**Domestic pig heart muscle proteome pooled across aortic banding and doxorubicin groups [1-227 of 1366]**

Heart muscle was taken from young Large White pigs. Some had undergone surgical narrowing of the aorta above the valve to impose pressure overload on the left ventricle, some received low weekly doses of the anthracycline chemotherapy drug doxorubicin, which is known to damage the heart, some had both and some had neither. Tissue from all four groups was labelled with isobaric tags and combined, so this list reflects the protein content of pig myocardium in general rather than any one condition.

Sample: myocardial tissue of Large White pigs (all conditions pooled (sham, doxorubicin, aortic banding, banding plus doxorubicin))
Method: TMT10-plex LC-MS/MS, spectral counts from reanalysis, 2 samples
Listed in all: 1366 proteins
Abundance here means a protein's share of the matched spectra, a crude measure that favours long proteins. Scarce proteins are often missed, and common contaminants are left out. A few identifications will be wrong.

1. Myosin-7 (MYH7) [P79293] [12%]
2. Titin (A0A4X1U902) [9.4%]
3. Actin, alpha skeletal muscle (ACTA1) [P68137] [2.9%]
4. ATP synthase F(1) complex subunit alpha, mitochondrial (ATP5F1A) [P80021] [1.5%]
5. MYL2 (MYL2) [Q8MHY0] [1.5%]
6. Troponin C, slow skeletal and cardiac muscles (TNNC1) [P63317] [1.3%]
7. Actinin alpha 2 (ACTN2) [A0A8D1QD64] [1.2%]
8. Creatine kinase M-type (CKM) [Q5XLD3] [1.1%]
9. ATP synthase subunit beta (ATP5F1B) [K7GLT8] [1.1%]
10. Sarcoplasmic/endoplasmic reticulum calcium ATPase 2 (ATP2A2) [P11607] [0.97%]
11. Myosin-binding protein C, cardiac-type (A0A8D0VXW0) [0.95%]
12. Desmin (DES) [P02540] [0.8%]
13. Tropomyosin alpha-1 chain (A0A8D0N765) [0.78%]
14. Myomesin 2 (MYOM2) [A0A4X1VXU3] [0.72%]
15. Spectrin alpha chain, non-erythrocytic 1 (SPTAN1) [A0A8D1ZZX4] [0.71%]
16. Aconitate hydratase, mitochondrial (A0A8D0TVZ7) [0.67%]
17. Titin (A0A480SN35) [0.67%]
18. Globin domain-containing protein (LOC100515788) [A0A8D0K794] [0.65%]
19. Collagen alpha-3(VI) chain isoform 4 (A0A480XVS1) [0.64%]
20. Glyceraldehyde-3-phosphate dehydrogenase (GAPDH) [P00355] [0.64%]
21. Trifunctional enzyme subunit alpha, mitochondrial (HADHA) [Q29554] [0.62%]
22. Filamin C (FLNC) [A0A8D0QL10] [0.61%]
23. Myoglobin (MB) [P02189] [0.6%]
24. Plectin (A0A480MMV1) [0.59%]
25. ADP/ATP translocase (SLC25A4) [A0A4X1VRN7] [0.57%]
26. Beta-enolase (ENO3) [Q1KYT0] [0.57%]
27. Multifunctional fusion protein (PKM) [A0A8D0Y5R0] [0.56%]
28. Non-selective voltage-gated ion channel VDAC2 (VDAC2) [Q9MZ15] [0.53%]
29. Myosin light chain 3 (A0A4X1T7W3) [0.51%]
30. Myomesin-1 (MYOM1) [A0A8D1SXX8] [0.5%]
31. Albumin (A0A8D1Y974) [0.48%]
32. Malate dehydrogenase, mitochondrial (MDH2) [P00346] [0.47%]
33. Troponin T, cardiac muscle (TNNT2) [A0A8D0VPT4] [0.46%]
34. AHNAK nucleoprotein (AHNAK) [A0ABB5UP96] [0.46%]
35. Acetyl-CoA acyltransferase 2 (ACAA2) [A0A8D0NUH5] [0.45%]
36. L-lactate dehydrogenase B chain (LDHB) [P00336] [0.44%]
37. Isocitrate dehydrogenase [NADP], mitochondrial (IDH2) [P33198] [0.44%]
38. Troponin I, cardiac muscle (TNNI3) [A0A8D2C185] [0.42%]
39. Fructose-bisphosphate aldolase (ALDOA) [A0A8D1HN75] [0.39%]
40. Alpha-1,4 glucan phosphorylase (A0A8D1HY44) [0.38%]
41. LIM domain binding 3 (A0A4X1VGV3) [0.37%]
42. ATP synthase subunit gamma (ATP5F1C) [A0A4X1T8N4] [0.37%]
43. non-specific serine/threonine protein kinase (A0A8D1NFF7) [0.37%]
44. ATP synthase peripheral stalk subunit d, mitochondrial (ATP5PD) [A0A8D0MU98] [0.36%]
45. Creatine kinase S-type, mitochondrial (CKMT2) [A0A8D0TDG9] [0.36%]
46. Sarcalumenin (SRL) [A0A8D0ULN1] [0.34%]
47. Non-selective voltage-gated ion channel VDAC1 (VDAC1) [Q9MZ16] [0.34%]
48. Spectrin beta chain (SPTBN1) [A0A8D0THT1] [0.32%]
49. 60 kDa heat shock protein, mitochondrial (A0A8D1GNS4) [0.32%]
50. Vinculin (VCL) [P26234] [0.31%]
51. NAD(P) transhydrogenase, mitochondrial (NNT) [A0A8D0XT88] [0.31%]
52. Hemoglobin subunit alpha (HBA) [P01965] [0.3%]
53. Serotransferrin (TF) [P09571] [0.3%]
54. Dystrophin (DMD) [Q5GN48] [0.3%]
55. Cytochrome b-c1 complex subunit 1, mitochondrial (UQCRC1) [A0A8D1YJ09] [0.3%]
56. Alpha-crystallin B chain (CRYAB) [Q7M2W6] [0.29%]
57. Desmoplakin (DSP) [A0A8D0YBN4] [0.29%]
58. Very long-chain specific acyl-CoA dehydrogenase, mitochondrial (ACADVL) [A0A8D0YF07] [0.29%]
59. NADH-ubiquinone oxidoreductase 75 kDa subunit, mitochondrial (NDUFS1) [A0A8D1AAL8] [0.27%]
60. Myosin-9 (A0A480QL86) [0.27%]
61. Myomesin-3 (MYOM3) [A0A4X1VZ22] [0.26%]
62. Triosephosphate isomerase (A0A8D2AG97) [0.26%]
63. Acetyltransferase component of pyruvate dehydrogenase complex (DLAT) [A0A5G2R3I6] [0.26%]
64. Basement membrane-specific heparan sulfate proteoglycan core protein (HSPG2) [A0A286ZHV7] [0.25%]
65. Succinate dehydrogenase [ubiquinone] flavoprotein subunit, mitochondrial (SDHA) [Q0QF01] [0.25%]
66. 2-oxoglutarate dehydrogenase complex component E1 (A0A480IZC4) [0.25%]
67. Talin 2 (TLN2) [A0A8D1AWZ4] [0.25%]
68. Malate dehydrogenase, cytoplasmic (MDH1) [P11708] [0.24%]
69. Fumarate hydratase, mitochondrial (FH) [P10173] [0.24%]
70. Aspartate aminotransferase, mitochondrial (GOT2) [P00506] [0.24%]
71. Histone H2B (H2BC9) [A0A8D0R4J0] [0.22%]
72. Solute carrier family 25 member 12 (SLC25A12) [A0A8D1PGY1] [0.22%]
73. Tropomyosin 2 (TPM2) [A0A4X1VX90] [0.22%]
74. Laminin subunit alpha-2 isoform b (A0A480VXV2) [0.22%]
75. PDZ and LIM domain 5 (PDLIM5) [A0A8D1KNL1] [0.22%]
76. Pyruvate dehydrogenase E1 component subunit beta (PDHB) [A0A8D1B2N4] [0.22%]
77. 6-phosphofructokinase type A (PFMK) [Q1HL06] [0.22%]
78. SH3 domain-containing protein (NEBL) [A0A8D0NUC6] [0.22%]
79. Annexin (ANXA5) [A0A8D0QF74] [0.21%]
80. Actin, cytoplasmic 1 (ACTB) [Q6QAQ1] [0.21%]
81. Filamin-A isoform 1 (A0A480K1P6) [0.21%]
82. Trifunctional enzyme subunit beta, mitochondrial (HADHB) [A0A8D1ME30] [0.21%]
83. Dihydrolipoyl dehydrogenase, mitochondrial (DLD) [P09623] [0.21%]
84. Heat shock protein family A (Hsp70) member 8 (HSPA8) [A0A286ZWK2] [0.21%]
85. Alpha-1,4 glucan phosphorylase (A0A8D1I2U8) [0.21%]
86. Sodium/potassium-transporting ATPase subunit alpha-1 (ATP1A1) [P05024] [0.2%]
87. MICOS complex subunit MIC60 (A0A8D0PL91) [0.2%]
88. NADH dehydrogenase [ubiquinone] flavoprotein 1, mitochondrial (NDUFV1) [A0A8D1GLK1] [0.2%]
89. Succinyl-CoA:3-ketoacid coenzyme A transferase 1, mitochondrial (OXCT1) [Q29551] [0.19%]
90. Stress-70 protein, mitochondrial (HSPA9) [A0A287ADJ2] [0.19%]
91. Four and a half LIM domains 2 (A0A8D0RCU1) [0.19%]
92. Actin alpha cardiac muscle 1 (ACTC1) [A0A4X1UMF3] [0.19%]
93. Ryanodine receptor 2 (A0A8D1T089) [0.19%]
94. 14-3-3 protein epsilon (CRK) [A0A8D0U348] [0.19%]
95. Vimentin (VIM) [P02543] [0.19%]
96. Apoptosis-inducing factor 1, mitochondrial (AIFM1) [A0A5G2QQE8] [0.18%]
97. IF rod domain-containing protein (A0A8D1IC22) [0.18%]
98. Carnitine O-palmitoyltransferase 1, muscle isoform (CPT1B) [Q8HY46] [0.18%]
99. Long-chain-fatty-acid--CoA ligase (ACSL1) [A0A8D1X653] [0.17%]
100. Phosphoglycerate kinase 1 (PGK1) [Q7SIB7] [0.17%]
101. Glycogen debranching enzyme (A0A8D0I734) [0.17%]
102. Laminin subunit beta-2 (LAMB2) [A0A8D0Q8X1] [0.17%]
103. Hydroxyacyl-coenzyme A dehydrogenase, mitochondrial (HADH) [P00348] [0.17%]
104. Cytochrome c (CYCS) [P62895] [0.17%]
105. Laminin subunit gamma-1 (LAMC1) [A0A8D1JE50] [0.17%]
106. Calsarcin 1 (MYOZ2) [Q1AG08] [0.17%]
107. Prelamin-A/C (LMNA) [Q3ZD69] [0.17%]
108. Myosin-11 (A0A8D0WK04) [0.17%]
109. Tubulin beta 4B class IVb (TUBB4B) [A0A287A217] [0.16%]
110. Long-chain specific acyl-CoA dehydrogenase, mitochondrial (ACADL) [P79274] [0.15%]
111. Tubulin alpha 4a (TUBA4A) [A0A5G2R655] [0.15%]
112. Enoyl-CoA hydratase, mitochondrial (A0A287AA21) [0.15%]
113. Acetyl-CoA acetyltransferase, mitochondrial (ACAT1) [A0A4X1UYA3] [0.15%]
114. Protein-glutamine gamma-glutamyltransferase 2 (TGM2) [A0A8D1WG13] [0.15%]
115. Tyrosine 3-monooxygenase/tryptophan 5-monooxygenase activation protein zeta (A0A8D0K004) [0.14%]
116. Calcium/calmodulin-dependent protein kinase type II subunit delta (CAMK2D) [Q95266] [0.14%]
117. ATP synthase peripheral stalk subunit OSCP, mitochondrial (ATP5PO) [Q2EN81] [0.14%]
118. Succinate--CoA ligase [GDP-forming] subunit beta, mitochondrial (SUCLG2) [P53590] [0.14%]
119. NADH dehydrogenase [ubiquinone] iron-sulfur protein 3, mitochondrial (NDUFS3) [A0A286ZNN4] [0.14%]
120. Succinate--CoA ligase [ADP-forming] subunit beta, mitochondrial (SUCLA2) [O97580] [0.14%]
121. Pyruvate dehydrogenase E1 component subunit alpha, somatic form, mitochondrial (PDHA1) [P29804] [0.14%]
122. Cytochrome b-c1 complex subunit 2, mitochondrial (A0A481AYC1) [0.14%]
123. Hexokinase-2 (HKDC1) [A0A8D0YV73] [0.14%]
124. NADH dehydrogenase [ubiquinone] 1 alpha subcomplex subunit 10, mitochondrial (A0A8D0QWU3) [0.13%]
125. phosphopyruvate hydratase (A0A4X1W8R1) [0.13%]
126. Transitional endoplasmic reticulum ATPase (A0A8D1IK38) [0.13%]
127. NADH dehydrogenase [ubiquinone] iron-sulfur protein 2, mitochondrial (NDUFS2) [A0A8D1XYJ7] [0.13%]
128. Heat shock protein HSP 90-alpha (HSP90AA1) [O02705] [0.13%]
129. Short/branched chain specific acyl-CoA dehydrogenase, mitochondrial (ACADSB) [A0A4X1SF08] [0.13%]
130. Cytosol aminopeptidase (LAP3) [P28839] [0.13%]
131. Phosphoglycerate mutase (PGAM2) [B5KJG2] [0.13%]
132. Glucose-6-phosphate isomerase (GPI) [P08059] [0.13%]
133. Alpha-2-macroglobulin (A2M) [A0A8D1JCS4] [0.13%]
134. NADH dehydrogenase [ubiquinone] flavoprotein 2, mitochondrial (NDUFV2) [A0A287BG40] [0.12%]
135. Nuclear cap-binding protein subunit 1 (NCBP1) [A0A4X1UCA5] [0.12%]
136. NADH dehydrogenase [ubiquinone] 1 alpha subcomplex subunit 9, mitochondrial (NDUFA9) [A0A287AE88] [0.12%]
137. Dihydrolipoyllysine-residue succinyltransferase component of 2-oxoglutarate dehydrogenase complex, mitochondrial (DLST) [Q9N0F1] [0.12%]
138. Cytosolic fatty-acid binding proteins domain-containing protein (A0A8D1C488) [0.12%]
139. Isocitrate dehydrogenase [NAD] subunit alpha, mitochondrial (IDH3A) [P56471] [0.12%]
140. Elongation factor 2 (A0A8D1M3L4) [0.12%]
141. Peptidyl-prolyl cis-trans isomerase A (PPIA) [P62936] [0.12%]
142. D-beta-hydroxybutyrate dehydrogenase, mitochondrial (A0A8D0WYM6) [0.12%]
143. Cytoplasmic dynein 1 heavy chain 1 (DYNC1H1) [A0A287B9W3] [0.12%]
144. Adenylate kinase isoenzyme 1 (AK1) [P00571] [0.12%]
145. Medium-chain specific acyl-CoA dehydrogenase, mitochondrial (ACADM) [P41367] [0.12%]
146. Moesin (MSN) [P26042] [0.11%]
147. Propionyl-CoA carboxylase beta chain, mitochondrial (PCCB) [P79384] [0.11%]
148. Annexin (ANXA6) [A0A8D1AHY5] [0.11%]
149. Elongation factor Tu (TUFM) [F1RFI1] [0.11%]
150. Apolipoprotein A-I (APOA1) [P18648] [0.11%]
151. Electron transfer flavoprotein subunit beta (ETFB) [Q6UAQ8] [0.11%]
152. Collagen alpha-2(VI) chain (A0A480W6C8) [0.11%]
153. F-actin cross-linking protein (A0A4X1U6A2) [0.11%]
154. Calsequestrin (A0A8D0QQG4) [0.11%]
155. PDZ and LIM domain 1 (PDLIM1) [A0A8D1IC98] [0.11%]
156. Electron transfer flavoprotein subunit alpha (ETFA) [A0A4X1TVG3] [0.11%]
157. Collagen alpha-1(VI) chain (COL6A1) [I3LS72] [0.11%]
158. Electron transfer flavoprotein-ubiquinone oxidoreductase, mitochondrial (ETFDH) [P55931] [0.11%]
159. Cytochrome c oxidase subunit 2 (COII) [Q9G1G3] [0.11%]
160. Sorbin and SH3 domain containing 1 (SORBS1) [A0A8D0SML5] [0.11%]
161. Annexin A2 (ANXA2) [P19620] [0.11%]
162. Caveolae associated protein 1 (CAVIN1) [A0A286ZZ97] [0.11%]
163. Histone H4 (P62802) [0.11%]
164. Dehydrogenase/reductase SDR family member 4 (DHRS4) [Q8WNV7] [0.11%]
165. Complement C3 (A0A480RHT1) [0.11%]
166. Serine/threonine-protein phosphatase 2A 65 kDa regulatory subunit A alpha isoform (PPP2R1A) [P54612] [0.11%]
167. Xin actin binding repeat containing 1 (XIRP1) [A0A8D1AG26] [0.1%]
168. Laminin subunit alpha-4 (A0A480WAI5) [0.1%]
169. Citrate synthase, mitochondrial (CS) [P00889] [0.1%]
170. Aspartate aminotransferase, cytoplasmic (GOT1) [P00503] [0.1%]
171. Lon protease homolog, mitochondrial (LONP1) [A0A8D1J7Z7] [0.1%]
172. Sorbin and SH3 domain containing 2 (A0A8D1EKN5) [0.1%]
173. EH domain containing 2 (EHD2) [A0A8D0QZ29] [0.1%]
174. Cathepsin D (A0A480M5F4) [0.1%]
175. Serpin A3-8 (LOC396685) [A0A8D1BH12] [0.1%]
176. Endoplasmin (HSP90B1) [Q29092] [0.1%]
177. Prohibitin (PHB1) [F2Z543] [0.1%]
178. Nidogen-2 (NID2) [A0A4X1WD86] [0.098%]
179. Clathrin heavy chain (CLTC) [A0A8D1AEL6] [0.098%]
180. Glutamine amidotransferase-like class 1 domain-containing protein 3A, mitochondrial (GATD3) [A0A8D1F1L4] [0.098%]
181. Endoplasmic reticulum chaperone BIP (A0A4X1UFV5) [0.097%]
182. Heat shock 70 kDa protein 1B (HSPA1B) [Q6S4N2] [0.097%]
183. Cytochrome b-c1 complex subunit Rieske, mitochondrial (A0A8D1KSR5) [0.097%]
184. Non-selective voltage-gated ion channel VDAC3 (VDAC3) [Q29380] [0.095%]
185. Talin-1 (A0A480KC92) [0.095%]
186. Protein S100-A1 (S100A1) [A0A4X1W2E9] [0.095%]
187. Cadherin-2 (CDH2) [A0A4X1VGU7] [0.095%]
188. Methylmalonate-semialdehyde/malonate-semialdehyde dehydrogenase [acylating], mitochondrial (ALDH6A1) [A0A8D1DYX8] [0.095%]
189. Ubiquinone biosynthesis protein (A0A480PNJ5) [0.094%]
190. Solute carrier family 25 member 11 (A0A8D0ZEE2) [0.094%]
191. Lumican (LUM) [A0A8D1H059] [0.091%]
192. Isocitrate dehydrogenase (A0A480P340) [0.091%]
193. Microtubule-associated protein (A0A8D1R5F3) [0.091%]
194. Reticulon (RTN4) [A0A8D1HI36] [0.09%]
195. Phosphoglucomutase-1 (A0A480SL93) [0.087%]
196. Phosphatidylethanolamine-binding protein 1 (PEBP1) [A0A8D1IYQ4] [0.087%]
197. Phosphoglycerate mutase (PGAM1) [A0A8D0Z3F2] [0.087%]
198. Cytochrome c oxidase subunit 4 isoform 1, mitochondrial (COX4I1) [Q95283] [0.085%]
199. Cytochrome c oxidase subunit NDUFA4 (NDUFA4) [A1XQS3] [0.085%]
200. Dehydrogenase/reductase SDR family member 7C (DHRS7C) [A0A8W4FF55] [0.084%]
201. Leucine-rich PPR motif-containing protein, mitochondrial (A0A8D0NT80) [0.083%]
202. Eukaryotic translation elongation factor 1 alpha 2 (EEF1A2) [A0A8D0T428] [0.081%]
203. Laminin subunit beta-1 (A0A8D1WJH1) [0.081%]
204. FERM domain containing kindlin 2 (FERMT2) [A0A8D0MDH7] [0.081%]
205. Alanine aminotransferase 1 (PPP1R16A) [A0A287BMB4] [0.081%]
206. Heat shock protein beta-1 (HSPB1) [Q5S1U1] [0.08%]
207. ATP synthase peripheral stalk subunit F6, mitochondrial (ATP5PF) [P13618] [0.08%]
208. Cytoplasmic aconitate hydratase (ACO1) [A0A8D1WH67] [0.078%]
209. Dihydropyrimidinase-related protein 2 (DPYSL2) [F1RJT3] [0.078%]
210. PRA1 family protein 3 (ARL6IP5) [Q56P28] [0.077%]
211. Ezrin (EZR) [A0A4X1VVJ4] [0.077%]
212. Myosin-2 (MYH2) [Q9TV63] [0.077%]
213. Fibrinogen alpha chain (A0A8D0Z0R5) [0.076%]
214. Solute carrier family 25 member 3 (SLC25A3) [A0A287BGP7] [0.075%]
215. Dynamin-like GTPase OPA1, mitochondrial (A0A480VNH6) [0.075%]
216. Actin binding LIM protein 1 (ABLIM1) [A0A8D0WBP3] [0.075%]
217. Succinate dehydrogenase [ubiquinone] iron-sulfur subunit, mitochondrial (SDHB) [Q007T0] [0.075%]
218. Parkinson disease protein 7 homolog (PARK7) [Q0R678] [0.075%]
219. Succinate--CoA ligase [ADP/GDP-forming] subunit alpha, mitochondrial (SUCLG1) [O19069] [0.074%]
220. Acyl carrier protein (NDUFAB1) [A0A8D1CP07] [0.074%]
221. Hydroxysteroid dehydrogenase-like protein 2 (A0A8D0ZBJ9) [0.074%]
222. Superoxide dismutase (A0A481D9V4) [0.074%]
223. Dihydrolipoamide acetyltransferase component of pyruvate dehydrogenase complex (A0A8D1FAE4) [0.074%]
224. Ubiquitin-like modifier-activating enzyme 1 (UBA1) [A0A5K1U589] [0.074%]
225. Cytochrome c oxidase subunit 5B, mitochondrial (COX5B) [Q5S3G4] [0.074%]
226. NADH dehydrogenase [ubiquinone] 1 alpha subcomplex subunit 5 (NDUFA5) [A0A8D0UWW0] [0.073%]
227. Spectrin beta chain (SPTB) [A0A4X1UEV8] [0.071%]

Contractile proteins lead the list, including beta-myosin heavy chain, titin, actin, cardiac troponins and cardiac myosin-binding protein C. Mitochondrial ATP synthase subunits and creatine kinase follow, in keeping with the heart's heavy oxidative energy demand. Counting spectra favours very large proteins such as titin, and actin reported as the skeletal form probably includes the nearly identical cardiac actin; albumin, a globin and alpha-2-macroglobulin come from blood retained in the tissue.